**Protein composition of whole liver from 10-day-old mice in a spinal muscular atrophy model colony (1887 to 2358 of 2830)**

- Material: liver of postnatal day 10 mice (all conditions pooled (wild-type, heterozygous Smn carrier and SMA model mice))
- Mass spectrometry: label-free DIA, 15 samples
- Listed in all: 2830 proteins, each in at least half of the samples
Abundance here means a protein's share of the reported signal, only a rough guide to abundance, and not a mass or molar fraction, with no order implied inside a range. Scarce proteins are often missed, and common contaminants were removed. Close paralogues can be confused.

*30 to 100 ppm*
symbol	name
A1cf	APOBEC1 complementation factor
Abcb10	ATP-binding cassette sub-family B member 10, mitochondrial
Abcb8	Mitochondrial potassium channel ATP-binding subunit
Abcc2	ATP-binding cassette sub-family C member 2
Abhd11	sn-1-specific diacylglycerol lipase ABHD11
Ablim1	Actin-binding LIM protein 1
Acot7	Cytosolic acyl coenzyme A thioester hydrolase
Acot8	Acyl-coenzyme A thioesterase 8
Acss1	Acetyl-coenzyme A synthetase 2-like, mitochondrial
Add1	Alpha-adducin
Add3	Gamma-adducin
Ado	2-aminoethanethiol dioxygenase
Adss2	Adenylosuccinate synthetase isozyme 2
Afg3l1	Mitochondrial inner membrane m-AAA protease component AFG3L1
Ahcyl1	S-adenosylhomocysteine hydrolase-like protein 1
Ak1	Adenylate kinase isoenzyme 1
Amfr	E3 ubiquitin-protein ligase AMFR
Ampd2	AMP deaminase 2
Ank3	Ankyrin-3
Ankfy1	Rabankyrin-5
Anxa3	Annexin A3
Ap1g1	AP-1 complex subunit gamma-1
Apof	Apolipoprotein F
Appl1	DCC-interacting protein 13-alpha
Arhgef1	Rho guanine nucleotide exchange factor 1
Arl8b	ADP-ribosylation factor-like protein 8B
Asah1	Acid ceramidase
Atl3	Atlastin-3
Atp11c	Phospholipid-transporting ATPase 11C
Atp6v0a1	V-type proton ATPase 116 kDa subunit a 1
Baiap2	BAR/IMD domain-containing adapter protein 2
Bcat2	Branched-chain-amino-acid aminotransferase, mitochondrial
Bfar	Bifunctional apoptosis regulator
Bin1	Myc box-dependent-interacting protein 1
C1qbp	Complement component 1 Q subcomponent-binding protein, mitochondrial
C5	Complement C5
Ca8	Carbonic anhydrase-related protein
Cand2	Cullin-associated NEDD8-dissociated protein 2
Capn1	Calpain-1 catalytic subunit
Carhsp1	Calcium-regulated heat stable protein 1
Cast	Calpastatin
Cavin1	Caveolae-associated protein 1
Cavin2	Caveolae-associated protein 2
Cbx1	Chromobox protein homolog 1
Cdh1	Cadherin-1
Cdh2	Cadherin-2
Cdk6	Cyclin-dependent kinase 6
Cdkn1c	Cyclin-dependent kinase inhibitor 1C
Ces1e	Carboxylesterase 1E
Chid1	Chitinase domain-containing protein 1
Chil3	Chitinase-like protein 3
Chmp1b1	Charged multivesicular body protein 1B1
Ciao2a	Cytosolic iron-sulfur assembly component 2A
Ciao2b	Cytosolic iron-sulfur assembly component 2B
Cnot1	CCR4-NOT transcription complex subunit 1
Commd2	COMM domain-containing protein 2
Commd3	COMM domain-containing protein 3
Cpsf3	Cleavage and polyadenylation specificity factor subunit 3
Creb1	Cyclic AMP-responsive element-binding protein 1
Creld2	Protein disulfide isomerase Creld2
Crip2	Cysteine-rich protein 2
Csnk1a1	Casein kinase I isoform alpha
Csnk2b	Casein kinase II subunit beta
Cstf2	Cleavage stimulation factor subunit 2
Ctbp1	C-terminal-binding protein 1
Cttnbp2nl	CTTNBP2 N-terminal-like protein
Cul1	Cullin-1
Cxadr	Coxsackievirus and adenovirus receptor homolog
Cyp27a1	Sterol 26-hydroxylase, mitochondrial
Cyp2f2	Cytochrome P450 2F2
Cyp4f3	Cytochrome P450 4F3
Dcaf8	DDB1- and CUL4-associated factor 8
Dcn	Decorin
Ddah2	Putative hydrolase DDAH2
Ddc	Aromatic-L-amino-acid decarboxylase
Ddx39a	ATP-dependent RNA helicase DDX39A
Ddx42	ATP-dependent RNA helicase DDX42
Dhcr7	7-dehydrocholesterol reductase
Dhodh	Dihydroorotate dehydrogenase (quinone), mitochondrial
Dhrs11	Dehydrogenase/reductase SDR family member 11
Dis3	Exosome complex exonuclease RRP44
Dis3l2	DIS3-like exonuclease 2
Dlg1	Disks large homolog 1
Dnajc12	DnaJ homolog subfamily C member 12
Dnajc7	DnaJ homolog subfamily C member 7
Dpysl3	Dihydropyrimidinase-related protein 3
Dsg2	Desmoglein-2
Dusp23	Dual specificity protein phosphatase 23
Dync1li1	Cytoplasmic dynein 1 light intermediate chain 1
Edc4	Enhancer of mRNA-decapping protein 4
Eefsec	Selenocysteine-specific elongation factor
Eif2b4	Translation initiation factor eIF2B subunit delta
Elp1	Elongator complex protein 1
Emc1	ER membrane protein complex subunit 1
Eml4	Echinoderm microtubule-associated protein-like 4
Epx	Eosinophil peroxidase
Ergic1	Endoplasmic reticulum-Golgi intermediate compartment protein 1
Erh	Enhancer of rudimentary homolog
Exosc8	Exosome complex component RRP43
Exosc9	Exosome complex component RRP45
F11	Coagulation factor XI
F5	Coagulation factor V
Fads6	Fatty acid desaturase 6
Faf2	FAS-associated factor 2
Fbln1	Fibulin-1
Fbxo22	F-box only protein 22
Fbxo6	F-box only protein 6
Fdx2	Ferredoxin-2, mitochondrial
Fen1	Flap endonuclease 1
Fis1	Mitochondrial fission 1 protein
Fkbp7	Peptidyl-prolyl cis-trans isomerase FKBP7
Fndc3b	Fibronectin type III domain-containing protein 3B
Fnta	Protein farnesyltransferase/geranylgeranyltransferase type-1 subunit alpha
G6pdx	Glucose-6-phosphate 1-dehydrogenase X
Galnt2	Polypeptide N-acetylgalactosaminyltransferase 2
Gapvd1	GTPase-activating protein and VPS9 domain-containing protein 1
Gbp6	Guanylate-binding protein 6
Gfpt1	Glutamine--fructose-6-phosphate aminotransferase [isomerizing] 1
Gga1	ADP-ribosylation factor-binding protein GGA1
Glg1	Golgi apparatus protein 1
Gls2	Glutaminase liver isoform, mitochondrial
Gltpd2	Glycolipid transfer protein domain-containing protein 2
Gna11	Guanine nucleotide-binding protein subunit alpha-11
Gnb4	Guanine nucleotide-binding protein subunit beta-4
Gnpda1	Glucosamine-6-phosphate deaminase 1
Golga4	Golgin subfamily A member 4
Gopc	Golgi-associated PDZ and coiled-coil motif-containing protein
Gpld1	Phosphatidylinositol-glycan-specific phospholipase D
Gpt	Alanine aminotransferase 1
Gpx3	Glutathione peroxidase 3
Gstm2	Glutathione S-transferase Mu 2
Gstm5	Glutathione S-transferase Mu 5
Gtf2i	General transcription factor II-I
H2-D1	H-2 class I histocompatibility antigen, D-B alpha chain
H2bc12	Histone H2B type 1-K
Hdac6	Protein deacetylase HDAC6
Heatr3	HEAT repeat-containing protein 3
Hmgb2	High mobility group protein B2
Hnrnpll	Heterogeneous nuclear ribonucleoprotein L-like
Hnrnpul1	Heterogeneous nuclear ribonucleoprotein U-like protein 1
Hook3	Protein Hook homolog 3
Hspa13	Heat shock 70 kDa protein 13
Hspa4l	Heat shock 70 kDa protein 4L
Hsph1	Heat shock protein 105 kDa
Htra2	Serine protease HTRA2, mitochondrial
Huwe1	E3 ubiquitin-protein ligase HUWE1
Igbp1	Immunoglobulin-binding protein 1
Igf2bp2	Insulin-like growth factor 2 mRNA-binding protein 2
Ilvbl	2-hydroxyacyl-CoA lyase 2
Ipo4	Importin-4
Ipo5	Importin-5
Irgm1	Immunity-related GTPase family M protein 1
Itgb2	Integrin beta-2
Itsn1	Intersectin-1
Jup	Junction plakoglobin
Kank2	KN motif and ankyrin repeat domain-containing protein 2
Kif1c	Kinesin-like protein KIF1C
Klc4	Kinesin light chain 4
Kpna2	Importin subunit alpha-1
Kpna6/Kpna1	Importin subunit alpha-7
Ktn1	Kinectin
Lamc1	Laminin subunit gamma-1
Lamtor1	Ragulator complex protein LAMTOR1
Lamtor2	Ragulator complex protein LAMTOR2
Larp7	La-related protein 7
Lclat1	Lysocardiolipin acyltransferase 1
Ldhb	L-lactate dehydrogenase B chain
Lhpp	Phospholysine phosphohistidine inorganic pyrophosphate phosphatase
Lmnb2	Lamin-B2
Lonp2	Lon protease homolog 2, peroxisomal
Lsm2	U6 snRNA-associated Sm-like protein LSm2
Lsm4	U6 snRNA-associated Sm-like protein LSm4
Lsm8	U6 snRNA-associated Sm-like protein LSm8
Luc7l	Putative RNA-binding protein Luc7-like 1
Lyplal1	Lysophospholipase-like protein 1
Man2b2	Epididymis-specific alpha-mannosidase
Man2c1	Alpha-mannosidase 2C1
Maoa	Amine oxidase [flavin-containing] A
Mapk14	Mitogen-activated protein kinase 14
Mbnl1	Muscleblind-like protein 1
Mcam	Cell surface glycoprotein MUC18
Mcat	Malonyl-CoA-acyl carrier protein transacylase, mitochondrial
Mcrip2	MAPK regulated corepressor interacting protein 2
Mgat1	Alpha-1,3-mannosyl-glycoprotein 2-beta-N-acetylglucosaminyltransferase
Mia2	Melanoma inhibitory activity protein 2
Mmab	Corrinoid adenosyltransferase MMAB
Mob1b/Mob1a	MOB kinase activator 1B
Mrpl1	Large ribosomal subunit protein uL1m
Mrpl13	Large ribosomal subunit protein uL13m
Mrpl19	Large ribosomal subunit protein bL19m
Mrpl2	Large ribosomal subunit protein uL2m
Mrpl23	Large ribosomal subunit protein uL23m
Mrpl3	Large ribosomal subunit protein uL3m
Mrpl38	Large ribosomal subunit protein mL38
Mrpl53	Large ribosomal subunit protein mL53
Mrpl55	Large ribosomal subunit protein mL55
Mrpl58	Large ribosomal subunit protein mL62
Mrps26	Small ribosomal subunit protein mS26
Mrps34	Small ribosomal subunit protein mS34
Mrtfb	Myocardin-related transcription factor B
Msrb2	Methionine-R-sulfoxide reductase B2, mitochondrial
Mta1	Metastasis-associated protein MTA1
Mug1	Murinoglobulin-1
Mycbp	c-Myc-binding protein
Myh10	Myosin-10
Myo1b	Unconventional myosin-Ib
Naa15	N-alpha-acetyltransferase 15, NatA auxiliary subunit
Nadk	NAD kinase
Napg	Gamma-soluble NSF attachment protein
Nat2	Arylamine N-acetyltransferase 2
Ncf2	Neutrophil cytosol factor 2
Ndufb1	NADH dehydrogenase [ubiquinone] 1 beta subcomplex subunit 1
Ndufb5	NADH dehydrogenase [ubiquinone] 1 beta subcomplex subunit 5, mitochondrial
Ndufc2	NADH dehydrogenase [ubiquinone] 1 subunit C2
Ndufs4	NADH dehydrogenase [ubiquinone] iron-sulfur protein 4, mitochondrial
Nedd8	Ubiquitin-like protein NEDD8
Nek7	Serine/threonine-protein kinase Nek7
Neu1	Sialidase-1
Nfu1	NFU1 iron-sulfur cluster scaffold homolog, mitochondrial
Nhlrc3	NHL repeat-containing protein 3
Nid1	Nidogen-1
Nid2	Nidogen-2
Nmnat3	Nicotinamide/nicotinic acid mononucleotide adenylyltransferase 3
Nmt2	Glycylpeptide N-tetradecanoyltransferase 2
Nop56	Nucleolar protein 56
Nploc4	Nuclear protein localization protein 4 homolog
Nptn	Neuroplastin
Nrdc	Nardilysin
Nudt12	NAD-capped RNA hydrolase NUDT12
Nup50	Nuclear pore complex protein Nup50
Nup93	Nuclear pore complex protein Nup93
Nup98	Nuclear pore complex protein Nup98-Nup96
Ociad1	OCIA domain-containing protein 1
Ogt	UDP-N-acetylglucosamine--peptide N-acetylglucosaminyltransferase 110 kDa subunit
Osbp	Oxysterol-binding protein 1
Oxsm	3-oxoacyl-[acyl-carrier-protein] synthase, mitochondrial
P3h1	Prolyl 3-hydroxylase 1
P4ha1	Prolyl 4-hydroxylase subunit alpha-1
Pak2	Serine/threonine-protein kinase PAK 2
Parp12	Protein mono-ADP-ribosyltransferase PARP12
Pdcd4	Programmed cell death protein 4
Pex6	Peroxisomal ATPase PEX6
Pex7	Peroxisomal targeting signal 2 receptor
Pf4	Platelet factor 4
Pgpep1	Pyroglutamyl-peptidase 1
Phactr4	Phosphatase and actin regulator 4
Phf5a	PHD finger-like domain-containing protein 5A
Phpt1	14 kDa phosphohistidine phosphatase
Picalm	Phosphatidylinositol-binding clathrin assembly protein
Pik3ap1	Phosphoinositide 3-kinase adapter protein 1
Pin4	Peptidyl-prolyl cis-trans isomerase NIMA-interacting 4
Pip4k2a	Phosphatidylinositol 5-phosphate 4-kinase type-2 alpha
Pkp2	Plakophilin-2
Plod3	Multifunctional procollagen lysine hydroxylase and glycosyltransferase LH3
Plxnb2	Plexin-B2
Pnpla8	Calcium-independent phospholipase A2-gamma
Pon2	Serum paraoxonase/arylesterase 2
Ppox	Protoporphyrinogen oxidase
Ppp1cc	Serine/threonine-protein phosphatase PP1-gamma catalytic subunit
Ppp3ca	Protein phosphatase 3 catalytic subunit alpha
Prkaa1	5'-AMP-activated protein kinase catalytic subunit alpha-1
Prkcd	Protein kinase C delta type
Prpf3	U4/U6 small nuclear ribonucleoprotein Prp3
Prpf31	U4/U6 small nuclear ribonucleoprotein Prp31
Prpf6	Pre-mRNA-processing factor 6
Prpf8	Pre-mRNA-processing-splicing factor 8
Ptgr1	Prostaglandin reductase 1
Pycr2	Pyrroline-5-carboxylate reductase 2
Pym1	Partner of Y14 and mago
Rab5a	Ras-related protein Rab-5A
Rab5b	Ras-related protein Rab-5B
Rbks	Ribokinase
Rcc1	Regulator of chromosome condensation
Rer1	Protein RER1
Rfc4	Replication factor C subunit 4
Rhog	Rho-related GTP-binding protein RhoG
Rigi	Antiviral innate immune response receptor RIG-I
Rnf181	E3 ubiquitin-protein ligase RNF181
Rpa2	Replication protein A 32 kDa subunit
Rpl22l1	Ribosomal protein eL22-like 1
Rprd1b	Regulation of nuclear pre-mRNA domain-containing protein 1B
Rps6ka3	Ribosomal protein S6 kinase alpha-3
Sae1	SUMO-activating enzyme subunit 1
Sars2	Serine--tRNA ligase, mitochondrial
Scpep1	Retinoid-inducible serine carboxypeptidase
Sdr39u1	Epimerase family protein SDR39U1
Sec16b	Protein transport protein Sec16B
Sec23b	Protein transport protein Sec23B
Sepsecs	O-phosphoseryl-tRNA(Sec) selenium transferase
Septin8	Septin-8
Serpina3n	Serine protease inhibitor A3N
Sf3a3	Splicing factor 3A subunit 3
Sh3glb1	Endophilin-B1
Smad5	Mothers against decapentaplegic homolog 5
Smarcc1	SWI/SNF complex subunit SMARCC1
Smpd2	Sphingomyelin phosphodiesterase 2
Smpdl3a	Cyclic GMP-AMP phosphodiesterase SMPDL3A
Smyd5	Protein-lysine N-trimethyltransferase SMYD5
Snap23	Synaptosomal-associated protein 23
Snap29	Synaptosomal-associated protein 29
Snrpa1	U2 small nuclear ribonucleoprotein A'
Snx18	Sorting nexin-18
Snx27	Sorting nexin-27
Snx4	Sorting nexin-4
Sorbs1	Sorbin and SH3 domain-containing protein 1
Sorbs2	Sorbin and SH3 domain-containing protein 2
Sparc	SPARC
Sqstm1	Sequestosome-1
Sra1	Steroid receptor RNA activator 1
Srrm2	Serine/arginine repetitive matrix protein 2
St6gal1	Beta-galactoside alpha-2,6-sialyltransferase 1
Stab2	Stabilin-2
Stat3	Signal transducer and activator of transcription 3
Stau1	Double-stranded RNA-binding protein Staufen homolog 1
Stfa2	Stefin-2
Stim1	Stromal interaction molecule 1
Strn4	Striatin-4
Sugt1	Protein SGT1 homolog
Sult2a2	Sulfotransferase 2A2
Supt16h	FACT complex subunit SPT16
Syk	Tyrosine-protein kinase SYK
Synj2bp	Synaptojanin-2-binding protein
Taco1	Translational activator of cytochrome c oxidase 1
Tars2	Threonine--tRNA ligase, mitochondrial
Tbcc	Tubulin-specific chaperone C
Tbl2	Transducin beta-like protein 2
Tgfbi	Transforming growth factor-beta-induced protein ig-h3
Thoc3	THO complex subunit 3
Thumpd1	THUMP domain-containing protein 1
Thyn1	Thymocyte nuclear protein 1
Tjp2	Tight junction protein 2
Tln2	Talin-2
Tmx1	Thioredoxin-related transmembrane protein 1
Tnks1bp1	182 kDa tankyrase-1-binding protein
Tomm40	Mitochondrial import receptor subunit TOM40 homolog
Top2a	DNA topoisomerase 2-alpha
Tpr	Nucleoprotein TPR
Tsg101	Tumor susceptibility gene 101 protein
Tsn	Translin
Tsnax	Translin-associated protein X
Txnrd2	Thioredoxin reductase 2, mitochondrial
U2af2	Splicing factor U2AF 65 kDa subunit
Ubap2l	Ubiquitin-associated protein 2-like
Ube2g2	Ubiquitin-conjugating enzyme E2 G2
Ube2k	Ubiquitin-conjugating enzyme E2 K
Ubqln4	Ubiquilin-4
Uchl3	Ubiquitin carboxyl-terminal hydrolase isozyme L3
Usp15	Ubiquitin carboxyl-terminal hydrolase 15
Usp47	Ubiquitin carboxyl-terminal hydrolase 47
Usp8	Ubiquitin carboxyl-terminal hydrolase 8
Usp9x	Ubiquitin carboxyl-terminal hydrolase 9X
Vcam1	Vascular cell adhesion protein 1
Wars1	Tryptophan--tRNA ligase, cytoplasmic
Wnk1	Serine/threonine-protein kinase WNK1
Xpnpep3	Xaa-Pro aminopeptidase 3
Xrn2	5'-3' exoribonuclease 2
Yap1	Transcriptional coactivator YAP1
Zc3h18	Zinc finger CCCH domain-containing protein 18
Zc3hav1	Zinc finger CCCH-type antiviral protein 1
Znrd2	Protein ZNRD2
Zyx	Zyxin

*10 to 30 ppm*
gene_name	protein_name
Abcb7	Iron-sulfur clusters transporter ABCB7, mitochondrial
Abcg2	Broad substrate specificity ATP-binding cassette transporter ABCG2
Abraxas2	BRISC complex subunit Abraxas 2
Akr1b8	Aldose reductase-related protein 2
Arpin	Arpin
B4galnt1	Beta-1,4 N-acetylgalactosaminyltransferase 1
Bag3	BAG family molecular chaperone regulator 3
Baiap2l1	BAR/IMD domain-containing adapter protein 2-like 1
Camk2d	Calcium/calmodulin-dependent protein kinase type II subunit delta
Cbr3	Carbonyl reductase [NADPH] 3
Ccdc25	Coiled-coil domain-containing protein 25
Cd36	Platelet glycoprotein 4
Clcc1	Chloride channel CLIC-like protein 1
Clic4	Chloride intracellular channel protein 4
Cops6	COP9 signalosome complex subunit 6
Cpsf7	Cleavage and polyadenylation specificity factor subunit 7
Cryzl1	Quinone oxidoreductase-like protein 1
Dctn1	Dynactin subunit 1
Dcun1d1	DCN1-like protein 1
Dnajb1	DnaJ homolog subfamily B member 1
Dnajc11	DnaJ homolog subfamily C member 11
Dnajc19	Mitochondrial import inner membrane translocase subunit TIM14
Dnajc8	DnaJ homolog subfamily C member 8
Dnmt1	DNA (cytosine-5)-methyltransferase 1
Dtd2	D-aminoacyl-tRNA deacylase 2
Egfr	Epidermal growth factor receptor
Egln1	Egl nine homolog 1
Eif1/Eif1b	Eukaryotic translation initiation factor 1
Elane	Neutrophil elastase
Elp3	Elongator complex protein 3
Enpep	Glutamyl aminopeptidase
Exosc4	Exosome complex component RRP41
Fam3c	Protein FAM3C
Fip1l1	Pre-mRNA 3'-end-processing factor FIP1
Fkbp15	FK506-binding protein 15
Flii	Protein flightless-1 homolog
Fndc3a	Fibronectin type-III domain-containing protein 3A
Fus	RNA-binding protein FUS
Galns	N-acetylgalactosamine-6-sulfatase
Gfm1	Elongation factor G, mitochondrial
Gfm2	Ribosome-releasing factor 2, mitochondrial
Gmpr	GMP reductase 1
Golga2	Golgin subfamily A member 2
Grb10	Growth factor receptor-bound protein 10
Grk2	Beta-adrenergic receptor kinase 1
H1-1	Histone H1.1
Hdgf	Hepatoma-derived growth factor
Hk3	Hexokinase-3
Ifi30	Gamma-interferon-inducible lysosomal thiol reductase
Ifi35	Interferon-induced 35 kDa protein homolog
Irgq	Immunity-related GTPase family Q protein
Itgb3	Integrin beta-3
Itih3	Inter-alpha-trypsin inhibitor heavy chain H3
Itprid2	Protein ITPRID2
Kif13a	Kinesin-like protein KIF13A
Larp1	La-related protein 1
Larp4b	La-related protein 4B
Lrba	Lipopolysaccharide-responsive and beige-like anchor protein
Macf1	Microtubule-actin cross-linking factor 1, isoforms 1/2/3/4
Mapkapk2	MAP kinase-activated protein kinase 2
Mavs	Mitochondrial antiviral-signaling protein
Me2	NAD-dependent malic enzyme, mitochondrial
Mrpl17	Large ribosomal subunit protein bL17m
Mrpl24	Large ribosomal subunit protein uL24m
Msh2	DNA mismatch repair protein Msh2
Mthfs	5-formyltetrahydrofolate cyclo-ligase
Mtrex	Exosome RNA helicase MTR4
Naa25	N-alpha-acetyltransferase 25, NatB auxiliary subunit
Nags	N-acetylglutamate synthase, mitochondrial
Npl	N-acetylneuraminate lyase
Nt5c3a	Cytosolic 5'-nucleotidase 3A
Odr4	Protein odr-4 homolog
Otud4	OTU domain-containing protein 4
P2rx4	P2X purinoceptor 4
Pcbd2	Pterin-4-alpha-carbinolamine dehydratase 2
Polr1c	DNA-directed RNA polymerases I and III subunit RPAC1
Polr2a	DNA-directed RNA polymerase II subunit RPB1
Ppp1r12a	Protein phosphatase 1 regulatory subunit 12A
Ppp2r2a	Serine/threonine-protein phosphatase 2A 55 kDa regulatory subunit B alpha isoform
Prkra	Interferon-inducible double-stranded RNA-dependent protein kinase activator A
Prpf40a	Pre-mRNA-processing factor 40 homolog A
Psmb3	Proteasome subunit beta type-3
Psmb5	Proteasome subunit beta type-5
Pspc1	Paraspeckle component 1
Psph	Phosphoserine phosphatase
Ptges2	Prostaglandin E synthase 2
Ranbp10	Ran-binding protein 10
Rilp	Rab-interacting lysosomal protein
Rnf213	E3 ubiquitin-protein ligase RNF213
Rpa1	Replication protein A 70 kDa DNA-binding subunit
Rptor	Regulatory-associated protein of mTOR
Scamp3	Secretory carrier-associated membrane protein 3
Scrib	Protein scribble homolog
Scrn3	Secernin-3
Smarca5	SWI/SNF-related matrix-associated actin-dependent regulator of chromatin subfamily A member 5
Smc3	Structural maintenance of chromosomes protein 3
Spag9	C-Jun-amino-terminal kinase-interacting protein 4
Spg7	Mitochondrial inner membrane m-AAA protease component paraplegin
Srsf4	Serine/arginine-rich splicing factor 4
Stab1	Stabilin-1
Strn3	Striatin-3
Trip12	E3 ubiquitin-protein ligase TRIP12
Twf2	Twinfilin-2
Tysnd1	Peroxisomal leader peptide-processing protease
Ubl4a	Ubiquitin-like protein 4A
Usp24	Ubiquitin carboxyl-terminal hydrolase 24
Yars2	Tyrosine--tRNA ligase, mitochondrial
Ykt6	Synaptobrevin homolog YKT6
Zbp1	Z-DNA-binding protein 1
Zc3h11a	Zinc finger CCCH domain-containing protein 11A
Zpr1	Zinc finger protein ZPR1